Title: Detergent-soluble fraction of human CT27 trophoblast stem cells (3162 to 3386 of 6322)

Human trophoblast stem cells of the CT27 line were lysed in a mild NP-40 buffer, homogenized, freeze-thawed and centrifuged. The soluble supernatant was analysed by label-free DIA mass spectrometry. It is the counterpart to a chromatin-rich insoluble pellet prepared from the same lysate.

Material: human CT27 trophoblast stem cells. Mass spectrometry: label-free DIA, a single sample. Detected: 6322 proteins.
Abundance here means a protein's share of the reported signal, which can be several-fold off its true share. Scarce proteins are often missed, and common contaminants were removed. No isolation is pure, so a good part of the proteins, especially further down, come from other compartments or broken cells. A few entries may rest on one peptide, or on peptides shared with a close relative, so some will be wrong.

3162. HRAS GTPase HRas  35 ppm, annotated in: cell membrane and Golgi
3163. EMC9 ER membrane protein complex subunit 9  35 ppm, annotated in: endoplasmic reticulum
3164. CNOT7 CCR4-NOT transcription complex subunit 7  35 ppm, annotated in: nucleus and cytoplasm
3165. RRM1 Ribonucleoside-diphosphate reductase large subunit  35 ppm, annotated in: cytoplasm
3166. CDC42SE1 CDC42 small effector protein 1  35 ppm, annotated in: cytoplasm and cytoskeleton
3167. ALAS1 5-aminolevulinate synthase, non-specific, mitochondrial  35 ppm, annotated in: mitochondrion
3168. PARD3 Partitioning defective 3 homolog  34 ppm, annotated in: cytoplasm and endomembrane system
3169. RUFY1 RUN and FYVE domain-containing protein 1  34 ppm, annotated in: early endosome membrane
3170. SLMAP Sarcolemmal membrane-associated protein  34 ppm, annotated in: cell membrane and sarcolemma
3171. TTC13 Tetratricopeptide repeat protein 13  34 ppm
3172. INTS13 Integrator complex subunit 13  34 ppm, annotated in: nucleus and cytoplasm
3173. KIDINS220 Kinase D-interacting substrate of 220 kDa  34 ppm, annotated in: membrane and late endosome
3174. ARHGEF2 Rho guanine nucleotide exchange factor 2  34 ppm, annotated in: cytoplasm and cytoskeleton
3175. CTH Cystathionine gamma-lyase  34 ppm, annotated in: cytoplasm
3176. ERCC2 General transcription and DNA repair factor IIH helicase subunit XPD  34 ppm, annotated in: nucleus and cytoplasm
3177. SCAF11 Protein SCAF11  34 ppm, annotated in: nucleus
3178. NOP10 H/ACA ribonucleoprotein complex subunit 3  34 ppm, annotated in: nucleus and nucleolus
3179. EIF2B5 Translation initiation factor eIF2B subunit epsilon  34 ppm, annotated in: cytoplasm and cytosol
3180. TMED3 Transmembrane emp24 domain-containing protein 3  34 ppm, annotated in: endoplasmic reticulum and Golgi
3181. PDS5B Sister chromatid cohesion protein PDS5 homolog B  34 ppm, annotated in: nucleus
3182. CHMP4A Charged multivesicular body protein 4a  34 ppm, annotated in: cytoplasmic vesicle membrane and late endosome membrane
3183. BET1L BET1-like protein  34 ppm, annotated in: Golgi
3184. MALSU1 Mitochondrial assembly of ribosomal large subunit protein 1  34 ppm, annotated in: mitochondrion
3185. RHBDD1 Rhomboid-related protein 4  34 ppm, annotated in: endoplasmic reticulum and mitochondrion
3186. DCTN4 Dynactin subunit 4  34 ppm, annotated in: cytoplasm and cytoskeleton
3187. PITPNA Phosphatidylinositol transfer protein alpha isoform  34 ppm, annotated in: cytoplasm and nucleus
3188. EXOSC2 Exosome complex component RRP4  34 ppm, annotated in: cytoplasm and nucleus
3189. COG3 Conserved oligomeric Golgi complex subunit 3  34 ppm, annotated in: Golgi
3190. MAOA Amine oxidase [flavin-containing] A  34 ppm, annotated in: mitochondrion
3191. ZC3H13 Zinc finger CCCH domain-containing protein 13  34 ppm, annotated in: nucleus and nucleoplasm
3192. SUDS3 Sin3 histone deacetylase corepressor complex component SDS3  34 ppm, annotated in: nucleus
3193. BCS1L Mitochondrial chaperone BCS1  34 ppm, annotated in: mitochondrion
3194. MGME1 Mitochondrial genome maintenance exonuclease 1  34 ppm, annotated in: mitochondrion
3195. CFDP1 Craniofacial development protein 1  34 ppm, annotated in: chromosome and centromere
3196. TOE1 Target of EGR1 protein 1  34 ppm, annotated in: nucleus and nucleolus
3197. C1orf122 Uncharacterized protein C1orf122  34 ppm
3198. DAPK3 Death-associated protein kinase 3  34 ppm, annotated in: nucleus and pml body
3199. RCE1 CAAX prenyl protease 2  34 ppm, annotated in: endoplasmic reticulum
3200. MAIP1 m-AAA protease-interacting protein 1, mitochondrial  34 ppm, annotated in: mitochondrion
3201. THOC2 THO complex subunit 2  34 ppm, annotated in: nucleus and cytoplasm
3202. STAMBP STAM-binding protein  34 ppm, annotated in: nucleus and membrane
3203. BPHL Serine hydrolase BPHL  34 ppm, annotated in: mitochondrion
3204. DPP3 Dipeptidyl peptidase 3  34 ppm, annotated in: cytoplasm and cytosol
3205. USP9X Ubiquitin carboxyl-terminal hydrolase 9X  34 ppm, annotated in: cytoplasm and cytosol
3206. MOB1B/MOB1A MOB kinase activator 1B  34 ppm, annotated in: cytoplasm and nucleus
3207. ABLIM1 Actin-binding LIM protein 1  34 ppm, annotated in: cytoplasm and cytoskeleton
3208. PARVA Alpha-parvin  34 ppm, annotated in: cell junction and focal adhesion
3209. UBA2 SUMO-activating enzyme subunit 2  34 ppm, annotated in: cytoplasm and nucleus
3210. FAM50A Protein FAM50A  34 ppm, annotated in: nucleus
3211. POLD1 DNA polymerase delta catalytic subunit  34 ppm, annotated in: nucleus
3212. NES Nestin  34 ppm
3213. SPARC SPARC  34 ppm, annotated in: secreted and extracellular space
3214. WDR43 WD repeat-containing protein 43  34 ppm, annotated in: nucleus and nucleolus
3215. SZRD1 SUZ RNA-binding domain-containing  34 ppm
3216. COA4 Cytochrome c oxidase assembly factor 4 homolog, mitochondrial  34 ppm, annotated in: mitochondrion
3217. JUN Transcription factor Jun  34 ppm, annotated in: nucleus
3218. WDR74 WD repeat-containing protein 74  34 ppm, annotated in: nucleus and nucleolus
3219. SNX1 Sorting nexin-1  33 ppm, annotated in: endosome membrane and Golgi
3220. FLVCR1 Choline/ethanolamine transporter FLVCR1  33 ppm, annotated in: cell membrane and mitochondrion
3221. MICAL2 [F-actin]-monooxygenase MICAL2  33 ppm, annotated in: nucleus and cytoplasm
3222. SLAIN2 SLAIN motif-containing protein 2  33 ppm, annotated in: cytoplasm and cytoskeleton
3223. AP1G2 AP-1 complex subunit gamma-like 2  33 ppm, annotated in: Golgi and cytoplasmic vesicle membrane
3224. CLN6 Ceroid-lipofuscinosis neuronal protein 6  33 ppm, annotated in: endoplasmic reticulum
3225. LPCAT4 Lysophospholipid acyltransferase LPCAT4  33 ppm, annotated in: endoplasmic reticulum
3226. ERVW-1 Syncytin-1  33 ppm, annotated in: cell membrane and virion
3227. ERI1 3'-5' exoribonuclease 1  33 ppm, annotated in: cytoplasm and nucleus
3228. CDC26 Anaphase-promoting complex subunit CDC26  33 ppm, annotated in: nucleus
3229. NCOR1 Nuclear receptor corepressor 1  33 ppm, annotated in: nucleus
3230. PRC1 Protein regulator of cytokinesis 1  33 ppm, annotated in: nucleus and cytoplasm
3231. GUK1 Guanylate kinase  33 ppm, annotated in: photoreceptor inner segment and cytoplasm
3232. CTSV Cathepsin L2  33 ppm, annotated in: lysosome
3233. POLE DNA polymerase epsilon catalytic subunit A  33 ppm, annotated in: nucleus
3234. EXOC3 Exocyst complex component 3  33 ppm, annotated in: cytoplasm and perinuclear region
3235. PNO1 RNA-binding protein PNO1  33 ppm, annotated in: nucleus and nucleolus
3236. CPPED1 Serine/threonine-protein phosphatase CPPED1  33 ppm, annotated in: cytoplasm
3237. NSUN5 28S rRNA (cytosine-C(5))-methyltransferase  33 ppm, annotated in: nucleus and nucleolus
3238. AP3B1 AP-3 complex subunit beta-1  33 ppm, annotated in: cytoplasmic vesicle and clathrin-coated vesicle membrane
3239. CSRP2 Cysteine and glycine-rich protein 2  33 ppm, annotated in: nucleus
3240. HSP90AB4P Putative heat shock protein HSP 90-beta 4  33 ppm, annotated in: cytoplasm
3241. PTPN2 Tyrosine-protein phosphatase non-receptor type 2  33 ppm, annotated in: endoplasmic reticulum and nucleus
3242. NUS1 Dehydrodolichyl diphosphate synthase complex subunit NUS1  33 ppm, annotated in: endoplasmic reticulum
3243. PGAP6 Post-GPI attachment to proteins factor 6  33 ppm, annotated in: cell membrane and lysosome
3244. EIF2B3 Translation initiation factor eIF2B subunit gamma  33 ppm, annotated in: cytoplasm and cytosol
3245. IGBP1 Immunoglobulin-binding protein 1  33 ppm, annotated in: cytoplasm
3246. WDHD1 WD repeat and HMG-box DNA-binding protein 1  33 ppm, annotated in: nucleus and nucleoplasm
3247. MMS19 MMS19 nucleotide excision repair protein homolog  33 ppm, annotated in: nucleus and cytoplasm
3248. BLM RecQ-like DNA helicase BLM  33 ppm, annotated in: nucleus
3249. EP300 Histone acetyltransferase p300  33 ppm, annotated in: cytoplasm and nucleus
3250. UBLCP1 Ubiquitin-like domain-containing CTD phosphatase 1  33 ppm, annotated in: nucleus
3251. MAPK14 Mitogen-activated protein kinase 14  33 ppm, annotated in: cytoplasm and nucleus
3252. GOLPH3L Golgi phosphoprotein 3-like  33 ppm, annotated in: Golgi
3253. FN1 Fibronectin  33 ppm, annotated in: secreted and extracellular space
3254. RNASEH2C Ribonuclease H2 subunit C  33 ppm, annotated in: nucleus
3255. MCRIP1 Mapk-regulated corepressor-interacting protein 1  33 ppm, annotated in: nucleus and cytoplasm
3256. NAGA Alpha-N-acetylgalactosaminidase  33 ppm, annotated in: lysosome
3257. NPAT Protein NPAT  33 ppm, annotated in: nucleus and cajal body
3258. GAA Lysosomal alpha-glucosidase  33 ppm, annotated in: lysosome
3259. GNL1 Guanine nucleotide-binding protein-like 1  33 ppm
3260. ABCC5 ATP-binding cassette sub-family C member 5  33 ppm, annotated in: basolateral cell membrane and Golgi
3261. COPG2 Coatomer subunit gamma-2  33 ppm, annotated in: cytoplasm and cytosol
3262. TARBP2 RISC-loading complex subunit TARBP2  33 ppm, annotated in: cytoplasm and perinuclear region
3263. PPAT Amidophosphoribosyltransferase  33 ppm
3264. PFKM ATP-dependent 6-phosphofructokinase, muscle type  33 ppm, annotated in: cytoplasm
3265. JCAD Junctional cadherin 5-associated protein  33 ppm, annotated in: cell junction and adherens junction
3266. CNOT3 CCR4-NOT transcription complex subunit 3  33 ppm, annotated in: cytoplasm and nucleus
3267. GPD2 Glycerol-3-phosphate dehydrogenase, mitochondrial  33 ppm, annotated in: mitochondrion
3268. CLPTM1L Lipid scramblase CLPTM1L  33 ppm, annotated in: endoplasmic reticulum
3269. TP53BP2 Apoptosis-stimulating of p53 protein 2  32 ppm, annotated in: cytoplasm and perinuclear region
3270. MVD Diphosphomevalonate decarboxylase  32 ppm, annotated in: cytoplasm
3271. PPP2R2A Serine/threonine-protein phosphatase 2A 55 kDa regulatory subunit B alpha isoform  32 ppm
3272. ZFYVE21 Zinc finger FYVE domain-containing protein 21  32 ppm, annotated in: cell junction and focal adhesion
3273. MORF4L2 Mortality factor 4-like protein 2  32 ppm, annotated in: nucleus
3274. PTDSS2 Phosphatidylserine synthase 2  32 ppm, annotated in: endoplasmic reticulum
3275. CCS Copper chaperone for superoxide dismutase  32 ppm, annotated in: cytoplasm
3276. KIN DNA/RNA-binding protein KIN17  32 ppm, annotated in: nucleus and cytoplasm
3277. VTI1A Vesicle transport through interaction with t-SNAREs homolog 1A  32 ppm, annotated in: cytoplasmic vesicle and Golgi
3278. TFPI2 Tissue factor pathway inhibitor 2  32 ppm, annotated in: secreted
3279. MMAB Corrinoid adenosyltransferase MMAB  32 ppm, annotated in: mitochondrion
3280. TBL3 Transducin beta-like protein 3  32 ppm, annotated in: nucleus and nucleolus
3281. MCU Calcium uniporter protein, mitochondrial  32 ppm, annotated in: mitochondrion
3282. TEX10 Testis-expressed protein 10  32 ppm, annotated in: nucleus and nucleoplasm
3283. FTO Alpha-ketoglutarate-dependent dioxygenase FTO  32 ppm, annotated in: nucleus and cytoplasm
3284. NOP9 Nucleolar protein 9  32 ppm
3285. TAF9 Transcription initiation factor TFIID subunit 9  32 ppm, annotated in: nucleus
3286. LEMD3 Inner nuclear membrane protein Man1  32 ppm, annotated in: nucleus
3287. NELFB Negative elongation factor B  32 ppm, annotated in: nucleus
3288. CTSA Lysosomal protective protein  32 ppm, annotated in: lysosome
3289. RRP7A Ribosomal RNA-processing protein 7 homolog A  32 ppm, annotated in: nucleus and nucleolus
3290. THOC3 THO complex subunit 3  32 ppm, annotated in: nucleus
3291. PROM1 Prominin-1  32 ppm, annotated in: apical cell membrane and cell projection
3292. ATP6V1D V-type proton ATPase subunit D  32 ppm, annotated in: membrane and cytoplasmic vesicle
3293. DDX41 Probable ATP-dependent RNA helicase DDX41  32 ppm, annotated in: nucleus and cytoplasm
3294. SLC35F6 Solute carrier family 35 member F6  32 ppm, annotated in: mitochondrion and lysosome
3295. MZT1 Mitotic-spindle organizing protein 1  32 ppm, annotated in: cytoplasm and cytoskeleton
3296. RIOX2 Ribosomal oxygenase 2  32 ppm, annotated in: nucleus and nucleolus
3297. YKT6 Synaptobrevin homolog YKT6  32 ppm, annotated in: cytoplasm and cytosol
3298. EXOC1 Exocyst complex component 1  32 ppm, annotated in: midbody and midbody ring
3299. GLIPR2 Golgi-associated plant pathogenesis-related protein 1  32 ppm, annotated in: Golgi
3300. COPS5 COP9 signalosome complex subunit 5  32 ppm, annotated in: cytoplasm and cytosol
3301. COPS7B COP9 signalosome complex subunit 7b  32 ppm, annotated in: cytoplasm and nucleus
3302. AP1M1 AP-1 complex subunit mu-1  32 ppm, annotated in: Golgi and cytoplasmic vesicle
3303. CEACAM1 Cell adhesion molecule CEACAM1  32 ppm, annotated in: cell membrane and lateral cell membrane
3304. BOLA1 BolA-like protein 1  32 ppm, annotated in: mitochondrion
3305. SUPT4H1 Transcription elongation factor SPT4  32 ppm, annotated in: nucleus
3306. ABHD5 1-acylglycerol-3-phosphate O-acyltransferase ABHD5  32 ppm, annotated in: cytoplasm and lipid droplet
3307. PGP Glycerol-3-phosphate phosphatase  32 ppm
3308. GTF2E1 General transcription factor IIE subunit 1  32 ppm, annotated in: nucleus
3309. ATG9A Autophagy-related protein 9A  32 ppm, annotated in: preautophagosomal structure membrane and cytoplasmic vesicle
3310. CKS1B Cyclin-dependent kinases regulatory subunit 1  32 ppm
3311. MRPL35 Large ribosomal subunit protein bL35m  32 ppm, annotated in: mitochondrion
3312. ZDHHC18 Palmitoyltransferase ZDHHC18  32 ppm, annotated in: Golgi
3313. ERC1 ELKS/Rab6-interacting/CAST family member 1  32 ppm, annotated in: cytoplasm and cytoskeleton
3314. TMEM209 Transmembrane protein 209  32 ppm, annotated in: membrane and nucleus
3315. SNRNP40 U5 small nuclear ribonucleoprotein 40 kDa protein  32 ppm, annotated in: nucleus
3316. OTUD6B Deubiquitinase OTUD6B  32 ppm
3317. SDCBP Syntenin-1  32 ppm, annotated in: cell junction and focal adhesion
3318. TRIP6 Thyroid receptor-interacting protein 6  32 ppm, annotated in: cytoplasm and cytoskeleton
3319. TAF6 Transcription initiation factor TFIID subunit 6  32 ppm, annotated in: nucleus
3320. ZNF687 Zinc finger protein 687  32 ppm, annotated in: cytoplasm and nucleus
3321. PXDN Peroxidasin homolog  32 ppm, annotated in: secreted and extracellular space
3322. TSSC4 U5 small nuclear ribonucleoprotein TSSC4  32 ppm, annotated in: nucleus and cytoplasm
3323. GDAP1 Ganglioside-induced differentiation-associated protein 1  31 ppm, annotated in: mitochondrion and cytoplasm
3324. PLIN2 Perilipin-2  31 ppm, annotated in: membrane and lipid droplet
3325. LAS1L Ribosomal biogenesis protein LAS1L  31 ppm, annotated in: nucleus and nucleolus
3326. ZFYVE16 Zinc finger FYVE domain-containing protein 16  31 ppm, annotated in: cytoplasm and early endosome membrane
3327. RBM19 Probable RNA-binding protein 19  31 ppm, annotated in: nucleus and nucleolus
3328. CFAP20 Cilia- and flagella-associated protein 20  31 ppm, annotated in: nucleus and cytoplasm
3329. TCF20 Transcription factor 20  31 ppm, annotated in: nucleus
3330. MPHOSPH8 M-phase phosphoprotein 8  31 ppm, annotated in: nucleus and chromosome
3331. DPP9 Dipeptidyl peptidase 9  31 ppm, annotated in: cytoplasm and cytosol
3332. PRMT7 Protein arginine N-methyltransferase 7  31 ppm, annotated in: cytoplasm and cytosol
3333. NR2F6 Nuclear receptor subfamily 2 group F member 6  31 ppm, annotated in: nucleus
3334. EIF2B4 Translation initiation factor eIF2B subunit delta  31 ppm, annotated in: cytoplasm and cytosol
3335. SLC25A46 Mitochondrial outer membrane protein SLC25A46  31 ppm, annotated in: mitochondrion
3336. NCBP3 Nuclear cap-binding protein subunit 3  31 ppm, annotated in: nucleus and cytoplasm
3337. CRELD1 Protein disulfide isomerase CRELD1  31 ppm, annotated in: membrane
3338. PRTG Protogenin  31 ppm, annotated in: membrane
3339. PCCB Propionyl-CoA carboxylase beta chain, mitochondrial  31 ppm, annotated in: mitochondrion
3340. MGAT2 Alpha-1,6-mannosyl-glycoprotein 2-beta-N-acetylglucosaminyltransferase  31 ppm, annotated in: Golgi
3341. GALNT1 Polypeptide N-acetylgalactosaminyltransferase 1  31 ppm, annotated in: Golgi and secreted
3342. RANBP9 Ran-binding protein 9  31 ppm, annotated in: cytoplasm and nucleus
3343. CDYL Chromodomain Y-like protein  31 ppm, annotated in: nucleus and chromosome
3344. USP42 Ubiquitin carboxyl-terminal hydrolase 42  31 ppm
3345. PCBP3 Poly(rC)-binding protein 3  31 ppm, annotated in: cytoplasm
3346. UBTF Nucleolar transcription factor 1  31 ppm, annotated in: nucleus and nucleolus
3347. AIP AH receptor-interacting protein  31 ppm, annotated in: cytoplasm
3348. RAP2C Ras-related protein Rap-2c  31 ppm, annotated in: cytoplasm and recycling endosome membrane
3349. ABHD16A Phosphatidylserine lipase ABHD16A  31 ppm, annotated in: membrane
3350. KCT2 Keratinocyte-associated transmembrane protein 2  31 ppm, annotated in: membrane
3351. KXD1 KxDL motif-containing protein 1  31 ppm, annotated in: lysosome
3352. ZPR1 Zinc finger protein ZPR1  31 ppm, annotated in: nucleus and nucleolus
3353. POMP Proteasome maturation protein  31 ppm, annotated in: cytoplasm and cytosol
3354. THOP1 Thimet oligopeptidase  31 ppm, annotated in: cytoplasm
3355. VMP1 Vacuole membrane protein 1  31 ppm, annotated in: endoplasmic reticulum and cell membrane
3356. PSME4 Proteasome activator complex subunit 4  31 ppm, annotated in: cytoplasm and cytosol
3357. NIFK MKI67 FHA domain-interacting nucleolar phosphoprotein  31 ppm, annotated in: nucleus and nucleolus
3358. ZMYND8 MYND-type zinc finger-containing chromatin reader ZMYND8  31 ppm, annotated in: nucleus and chromosome
3359. FAM91A1 Protein FAM91A1  31 ppm, annotated in: Golgi and cytoplasmic vesicle
3360. LLGL1 Lethal(2) giant larvae protein homolog 1  31 ppm, annotated in: early endosome membrane and Golgi
3361. RPS6KA3 Ribosomal protein S6 kinase alpha-3  31 ppm, annotated in: nucleus and cytoplasm
3362. LACTB Serine beta-lactamase-like protein LACTB, mitochondrial  31 ppm, annotated in: mitochondrion
3363. CDC20 Cell division cycle protein 20 homolog  31 ppm, annotated in: cytoplasm and cytoskeleton
3364. EXOSC5 Exosome complex component RRP46  31 ppm, annotated in: nucleus and nucleolus
3365. NT5C3A Cytosolic 5'-nucleotidase 3A  31 ppm, annotated in: cytoplasm and endoplasmic reticulum
3366. C9orf78 Splicing factor C9orf78  31 ppm, annotated in: nucleus and chromosome
3367. SLC9A6 Sodium/hydrogen exchanger 6  31 ppm, annotated in: endosome membrane and recycling endosome membrane
3368. SLC7A6 Y+L amino acid transporter 2  31 ppm, annotated in: cell membrane
3369. PSMG2 Proteasome assembly chaperone 2  31 ppm, annotated in: nucleus
3370. CHCHD10 Coiled-coil-helix-coiled-coil-helix domain-containing protein 10, mitochondrial  30 ppm, annotated in: mitochondrion
3371. S100P Protein S100-P  30 ppm, annotated in: nucleus and cytoplasm
3372. SRFBP1 Serum response factor-binding protein 1  30 ppm, annotated in: cytoplasm and perinuclear region
3373. OSGEPL1 tRNA N6-adenosine threonylcarbamoyltransferase, mitochondrial  30 ppm, annotated in: mitochondrion
3374. CGNL1 Cingulin-like protein 1  30 ppm, annotated in: cell junction and tight junction
3375. TFAP2C Transcription factor AP-2 gamma  30 ppm, annotated in: nucleus
3376. H2AC21 Histone H2A type 2-B  30 ppm, annotated in: nucleus and chromosome
3377. RBM7 RNA-binding protein 7  30 ppm, annotated in: nucleus and nucleoplasm
3378. GTF2F2 General transcription factor IIF subunit 2  30 ppm, annotated in: nucleus
3379. SELENON Selenoprotein N  30 ppm, annotated in: endoplasmic reticulum
3380. MMP24OS Protein MMP24OS  30 ppm
3381. NELFE Negative elongation factor E  30 ppm, annotated in: nucleus and chromosome
3382. GLUL Glutamine synthetase  30 ppm, annotated in: cytoplasm and cytosol
3383. SLC39A4 Zinc transporter ZIP4  30 ppm, annotated in: cell membrane and recycling endosome membrane
3384. PIP5K1C Phosphatidylinositol 4-phosphate 5-kinase type-1 gamma  30 ppm, annotated in: cell membrane and endomembrane system
3385. MT-ND3 NADH-ubiquinone oxidoreductase chain 3  30 ppm, annotated in: mitochondrion
3386. MYO18A Unconventional myosin-XVIIIa  30 ppm, annotated in: Golgi and cytoplasm